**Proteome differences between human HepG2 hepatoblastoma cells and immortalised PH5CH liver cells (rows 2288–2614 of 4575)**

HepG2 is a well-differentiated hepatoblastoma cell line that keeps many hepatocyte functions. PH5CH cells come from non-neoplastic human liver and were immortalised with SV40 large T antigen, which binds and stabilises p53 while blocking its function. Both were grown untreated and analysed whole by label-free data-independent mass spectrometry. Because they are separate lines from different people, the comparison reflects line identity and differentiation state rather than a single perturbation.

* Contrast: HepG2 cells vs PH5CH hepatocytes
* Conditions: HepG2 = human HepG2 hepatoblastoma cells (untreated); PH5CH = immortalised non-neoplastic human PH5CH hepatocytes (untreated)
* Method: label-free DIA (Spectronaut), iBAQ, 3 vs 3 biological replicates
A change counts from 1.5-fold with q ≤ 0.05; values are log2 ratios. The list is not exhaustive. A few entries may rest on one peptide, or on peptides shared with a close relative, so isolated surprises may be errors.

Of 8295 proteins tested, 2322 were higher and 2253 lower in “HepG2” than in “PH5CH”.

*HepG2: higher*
* NDUFA12 [+1.4, 3/3 agree]
* NADK [+1.4, 3/3 agree]
* DHX40 [+1.4, 3/3 agree]
* CCNT2 [+1.4, 3/3 agree]
* RDH10 [+1.4, 3/3 agree]
* USP40 [+1.4, 3/3 agree]
* RPF1 [+1.4, 3/3 agree]
* SPHKAP [+1.4, 2/2 agree]
* GOPC [+1.4, 3/3 agree]
* COG3 [+1.4, 3/3 agree]
* PDHX [+1.4, 3/3 agree]
* ALG2 [+1.4, 3/3 agree]
* NDUFA9 [+1.4, 3/3 agree]
* RALGAPB [+1.4, 3/3 agree]
* PDXP [+1.4, 3/3 agree]
* CCDC51 [+1.4, 3/3 agree]
* SEC31A [+1.4, 3/3 agree]
* BAG1 [+1.4, 3/3 agree]
* TMED7 [+1.4, 3/3 agree]
* HEXA [+1.4, 3/3 agree]
* SNX30 [+1.4, 3/3 agree]
* ACP1 [+1.4, 3/3 agree]
* GPD1L [+1.4, 3/3 agree]
* NANP [+1.4, 3/3 agree]
* DHRS11 [+1.4, 3/3 agree]
* L1RE1 [+1.4, 3/3 agree]
* GSTZ1 [+1.4, 3/3 agree]
* COG2 [+1.4, 3/3 agree]
* ATP5PB [+1.4, 3/3 agree]
* TOP3B [+1.4, 3/3 agree]
* ZNF787 [+1.4, 3/3 agree]
* SMYD5 [+1.4, 3/3 agree]
* OPA3 [+1.4, 3/3 agree]
* PTOV1 [+1.4, 3/3 agree]
* MMRN2 [+1.4, 3/3 agree]
* TAGLN [+1.4, 3/3 agree]
* TMEM167A [+1.4, 3/3 agree]
* FASTK [+1.4, 3/3 agree]
* SORT1 [+1.4, 3/3 agree]
* SPR [+1.4, 3/3 agree]
* WDR89 [+1.4, 3/3 agree]
* ARHGAP26 [+1.4, 3/3 agree]
* AGAP1 [+1.4, 3/3 agree]
* AGO1 [+1.4, 3/3 agree]
* PPIG [+1.4, 3/3 agree]
* SOWAHC [+1.4, 3/3 agree]
* LMAN2 [+1.4, 3/3 agree]
* CTSL [+1.4, 3/3 agree]
* TAMM41 [+1.4, 3/3 agree]
* MAPK1 [+1.4, 3/3 agree]
* SASH1 [+1.4, 3/3 agree]
* PRORP [+1.4, 3/3 agree]
* RAB41 [+1.4, 3/3 agree]
* KDM3A [+1.4, 3/3 agree]
* UTP3 [+1.4, 3/3 agree]
* OXNAD1 [+1.4, 3/3 agree]
* SELENOI [+1.4, 3/3 agree]
* AIF1L [+1.4, 3/3 agree]
* RREB1 [+1.4, 3/3 agree]
* DNAJC16 [+1.4, 3/3 agree]
* TBP [+1.4, 3/3 agree]
* ACAA2 [+1.4, 3/3 agree]
* MRPL19 [+1.4, 3/3 agree]
* CDS2 [+1.4, 3/3 agree]
* HSPD1 [+1.4, 3/3 agree]
* PHF3 [+1.4, 3/3 agree]
* CHD1L [+1.4, 3/3 agree]
* RABGGTA [+1.4, 3/3 agree]
* ESRP2 [+1.4, 3/3 agree]
* TMEM168 [+1.4, 3/3 agree]
* NT5C3B [+1.4, 3/3 agree]
* ALG11 [+1.4, 3/3 agree]
* B4GALT1 [+1.4, 3/3 agree]
* TMED9 [+1.4, 3/3 agree]
* GBE1 [+1.4, 3/3 agree]
* SERAC1 [+1.3, 3/3 agree]
* STRN3 [+1.3, 3/3 agree]
* MAP4K4 [+1.3, 3/3 agree]
* LRPPRC [+1.3, 3/3 agree]
* SARS2 [+1.3, 3/3 agree]
* SEC23A [+1.3, 3/3 agree]
* TUBB3 [+1.3, 3/3 agree]
* FOXRED1 [+1.3, 3/3 agree]
* FASTKD5 [+1.3, 3/3 agree]
* FAM241A [+1.3, 3/3 agree]
* GLG1 [+1.3, 3/3 agree]
* C1RL [+1.3, 3/3 agree]
* CMAS [+1.3, 3/3 agree]
* MAT1A [+1.3, 3/3 agree]
* CBR4 [+1.3, 3/3 agree]
* DUSP11 [+1.3, 3/3 agree]
* KIF21A [+1.3, 3/3 agree]
* ABHD10 [+1.3, 3/3 agree]
* MTM1 [+1.3, 3/3 agree]
* SSB [+1.3, 3/3 agree]
* MPI [+1.3, 3/3 agree]
* NDUFS3 [+1.3, 3/3 agree]
* TMEM126A [+1.3, 3/3 agree]
* STIM1 [+1.3, 3/3 agree]
* TMED10 [+1.3, 3/3 agree]
* FOCAD [+1.3, 3/3 agree]
* ATP5F1C [+1.3, 3/3 agree]
* PSME2 [+1.3, 3/3 agree]
* NDUFS1 [+1.3, 3/3 agree]
* PCSK9 [+1.3, 2/2 agree]
* SNED1 [+1.3, 3/3 agree]
* GDPD1 [+1.3, 3/3 agree]
* NANS [+1.3, 3/3 agree]
* KDM8 [+1.3, 3/3 agree]
* ASB9 [+1.3, 3/3 agree]
* RDH13 [+1.3, 3/3 agree]
* RAB4A [+1.3, 3/3 agree]
* HAGH [+1.3, 3/3 agree]
* ARL1 [+1.3, 3/3 agree]
* PHAF1 [+1.3, 3/3 agree]
* KCTD14 [+1.3, 3/3 agree]
* PEPD [+1.3, 3/3 agree]
* YIF1A [+1.3, 3/3 agree]
* PPP2R2D [+1.3, 3/3 agree]
* MADD [+1.3, 3/3 agree]
* CTCF [+1.3, 3/3 agree]
* CKAP4 [+1.3, 3/3 agree]
* CISD1 [+1.3, 3/3 agree]
* SREBF2 [+1.3, 3/3 agree]
* DDOST [+1.3, 3/3 agree]
* APRT [+1.3, 3/3 agree]
* MACROD1 [+1.3, 3/3 agree]
* BSCL2 [+1.3, 2/2 agree]
* RC3H1 [+1.3, 3/3 agree]
* ROCK2 [+1.3, 3/3 agree]
* TXN2 [+1.3, 3/3 agree]
* POLG [+1.3, 3/3 agree]
* KMT2E [+1.3, 3/3 agree]
* IRF2BP2 [+1.3, 3/3 agree]
* EIF2AK3 [+1.3, 3/3 agree]
* TCAF1 [+1.3, 3/3 agree]
* NDUFV1 [+1.3, 3/3 agree]
* LZTS3 [+1.3, 3/3 agree]
* DIP2B [+1.3, 3/3 agree]
* PRKRA [+1.3, 3/3 agree]
* SDSL [+1.3, 3/3 agree]
* MTIF2 [+1.3, 3/3 agree]
* ASPH [+1.3, 3/3 agree]
* KAT8 [+1.3, 3/3 agree]
* NDUFS6 [+1.3, 3/3 agree]
* MAP7D2 [+1.3, 3/3 agree]
* PLGRKT [+1.3, 3/3 agree]
* TMEM126B [+1.3, 3/3 agree]
* POMGNT1 [+1.3, 3/3 agree]
* MRPL46 [+1.3, 3/3 agree]
* PCGF2 [+1.3, 3/3 agree]
* NEU1 [+1.3, 3/3 agree]
* EIPR1 [+1.3, 3/3 agree]
* CDK5RAP3 [+1.3, 3/3 agree]
* MTSS2 [+1.3, 3/3 agree]
* SLC22A9 [+1.3, 3/3 agree]
* ASMTL [+1.3, 3/3 agree]
* MRPL35 [+1.3, 3/3 agree]
* NDUFB8 [+1.3, 3/3 agree]
* ENOPH1 [+1.3, 3/3 agree]
* TUBE1 [+1.3, 3/3 agree]
* GFM2 [+1.3, 3/3 agree]
* SLIRP [+1.3, 3/3 agree]

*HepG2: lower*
* FANCD2 [-1.4, 3/3 agree]
* POLE2 [-1.4, 2/2 agree]
* DPYSL3 [-1.4, 3/3 agree]
* CYP4V2 [-1.4, 3/3 agree]
* DONSON [-1.4, 3/3 agree]
* TANK [-1.4, 3/3 agree]
* CDV3 [-1.4, 3/3 agree]
* PGM2L1 [-1.4, 3/3 agree]
* ELOC [-1.4, 3/3 agree]
* ARAF [-1.4, 3/3 agree]
* C15orf40 [-1.4, 3/3 agree]
* ADAM9 [-1.4, 3/3 agree]
* URGCP [-1.4, 3/3 agree]
* C8orf33 [-1.4, 3/3 agree]
* GBP7 [-1.4, 2/2 agree]
* CLTA [-1.4, 3/3 agree]
* CDCA2 [-1.4, 3/3 agree]
* EEF1D [-1.4, 3/3 agree]
* CIP2A [-1.4, 3/3 agree]
* LSM11 [-1.4, 3/3 agree]
* OTUD6B [-1.4, 3/3 agree]
* MCM7 [-1.4, 3/3 agree]
* CIBAR1 [-1.4, 2/2 agree]
* PDRG1 [-1.4, 3/3 agree]
* PACC1 [-1.4, 3/3 agree]
* HRAS [-1.4, 3/3 agree]
* PFDN1 [-1.4, 3/3 agree]
* RBSN [-1.4, 3/3 agree]
* TMOD3 [-1.4, 3/3 agree]
* CYRIB [-1.4, 3/3 agree]
* SNX29 [-1.4, 3/3 agree]
* MBD4 [-1.4, 3/3 agree]
* DERL1 [-1.4, 3/3 agree]
* MFGE8 [-1.4, 3/3 agree]
* GID8 [-1.4, 3/3 agree]
* GTSE1 [-1.4, 3/3 agree]
* DRAP1 [-1.4, 3/3 agree]
* VANGL1 [-1.4, 3/3 agree]
* SHOC2 [-1.4, 3/3 agree]
* KLF16 [-1.4, 3/3 agree]
* TMBIM6 [-1.4, 3/3 agree]
* CDC42BPA [-1.4, 3/3 agree]
* ATG3 [-1.4, 3/3 agree]
* MCM6 [-1.4, 3/3 agree]
* ZWILCH [-1.4, 3/3 agree]
* C1orf52 [-1.4, 3/3 agree]
* BLOC1S2 [-1.4, 3/3 agree]
* COL6A2 [-1.4, 3/3 agree]
* KAT6A [-1.4, 3/3 agree]
* CAD [-1.4, 3/3 agree]
* CAMK2G [-1.4, 3/3 agree]
* UBOX5 [-1.4, 3/3 agree]
* KLHL12 [-1.4, 2/2 agree]
* WAC [-1.4, 3/3 agree]
* GDI1 [-1.4, 3/3 agree]
* CRLF3 [-1.4, 3/3 agree]
* PRPS1 [-1.4, 3/3 agree]
* PDCD5 [-1.4, 3/3 agree]
* BRMS1 [-1.4, 3/3 agree]
* KIF15 [-1.4, 3/3 agree]
* POLR2J [-1.4, 3/3 agree]
* ZBTB11 [-1.4, 3/3 agree]
* HYCC1 [-1.4, 3/3 agree]
* SNAPC1 [-1.4, 3/3 agree]
* MOSPD2 [-1.4, 3/3 agree]
* RABEP1 [-1.3, 3/3 agree]
* BDP1 [-1.3, 3/3 agree]
* POLD3 [-1.3, 3/3 agree]
* UBE2M [-1.3, 3/3 agree]
* TELO2 [-1.3, 3/3 agree]
* ANK3 [-1.3, 3/3 agree]
* DDX39A [-1.3, 3/3 agree]
* NEDD4L [-1.3, 3/3 agree]
* CIAO2B [-1.3, 3/3 agree]
* MARCHF7 [-1.3, 3/3 agree]
* CHM [-1.3, 3/3 agree]
* TPM3 [-1.3, 3/3 agree]
* USP37 [-1.3, 3/3 agree]
* DYNLRB2 [-1.3, 3/3 agree]
* STIM2 [-1.3, 3/3 agree]
* MYO1C [-1.3, 3/3 agree]
* HAUS2 [-1.3, 3/3 agree]
* SPAG1 [-1.3, 3/3 agree]
* ATG2A [-1.3, 3/3 agree]
* FNBP1 [-1.3, 3/3 agree]
* BCAP29 [-1.3, 3/3 agree]
* OCRL [-1.3, 3/3 agree]
* RDX [-1.3, 3/3 agree]
* NAP1L1 [-1.3, 3/3 agree]
* COL6A5 [-1.3, 3/3 agree]
* ABL2 [-1.3, 3/3 agree]
* BROX [-1.3, 3/3 agree]
* MMADHC [-1.3, 3/3 agree]
* UBL4A [-1.3, 3/3 agree]
* TRNAU1AP [-1.3, 3/3 agree]
* CHST14 [-1.3, 3/3 agree]
* PRKD2 [-1.3, 3/3 agree]
* SNX12 [-1.3, 3/3 agree]
* SCARB2 [-1.3, 3/3 agree]
* AKAP11 [-1.3, 3/3 agree]
* CTBP2 [-1.3, 3/3 agree]
* IKBKG [-1.3, 3/3 agree]
* NSD2 [-1.3, 3/3 agree]
* WASF1 [-1.3, 3/3 agree]
* LCMT2 [-1.3, 3/3 agree]
* AIP [-1.3, 3/3 agree]
* CSTF2 [-1.3, 3/3 agree]
* LENG9 [-1.3, 3/3 agree]
* RAB27A [-1.3, 3/3 agree]
* RLIM [-1.3, 2/2 agree]
* UBAP1 [-1.3, 3/3 agree]
* RAD1 [-1.3, 3/3 agree]
* TTYH3 [-1.3, 3/3 agree]
* TNK1 [-1.3, 2/2 agree]
* COPS7A [-1.3, 3/3 agree]
* APBB2 [-1.3, 3/3 agree]
* NDOR1 [-1.3, 3/3 agree]
* DESI1 [-1.3, 3/3 agree]
* ISCA2 [-1.3, 3/3 agree]
* RAB3D [-1.3, 3/3 agree]
* EPHB1 [-1.3, 3/3 agree]
* KIFC3 [-1.3, 3/3 agree]
* MED14 [-1.3, 3/3 agree]
* CCNA2 [-1.3, 3/3 agree]
* VCL [-1.3, 3/3 agree]
* CTDSPL2 [-1.3, 3/3 agree]
* PSIP1 [-1.3, 3/3 agree]
* ATP5F1D [-1.3, 3/3 agree]
* RBPJ [-1.3, 3/3 agree]
* FBLIM1 [-1.3, 3/3 agree]
* CETN2 [-1.3, 3/3 agree]
* PHLDB2 [-1.3, 3/3 agree]
* AGPS [-1.3, 3/3 agree]
* ARHGEF28 [-1.3, 3/3 agree]
* LIN9 [-1.3, 3/3 agree]
* REEP4 [-1.3, 3/3 agree]
* GNA12 [-1.3, 3/3 agree]
* QSOX1 [-1.3, 3/3 agree]
* MSH5 [-1.3, 3/3 agree]
* TMPO [-1.3, 3/3 agree]
* ANKRD52 [-1.3, 3/3 agree]
* VHL [-1.3, 3/3 agree]
* TBXT [-1.3, 3/3 agree]
* SH3KBP1 [-1.3, 3/3 agree]
* PTGIS [-1.3, 3/3 agree]
* TUBB2B [-1.3, 3/3 agree]
* PRIM2 [-1.3, 3/3 agree]
* ETNPPL [-1.3, 2/2 agree]
* MCM2 [-1.3, 3/3 agree]
* TSC2 [-1.3, 3/3 agree]
* NFKB2 [-1.3, 3/3 agree]
* PFKFB3 [-1.3, 3/3 agree]
* IPO8 [-1.3, 3/3 agree]
* AKAP13 [-1.3, 3/3 agree]
* HIP1 [-1.3, 3/3 agree]
* PLCB3 [-1.2, 3/3 agree]
* RAF1 [-1.2, 3/3 agree]
* CD109 [-1.2, 3/3 agree]
* PPP1R2 [-1.2, 3/3 agree]
* EZR [-1.2, 3/3 agree]
* ZNF609 [-1.2, 3/3 agree]
* PSMB10 [-1.2, 3/3 agree]
* MCM4 [-1.2, 3/3 agree]
* TAF9B [-1.2, 3/3 agree]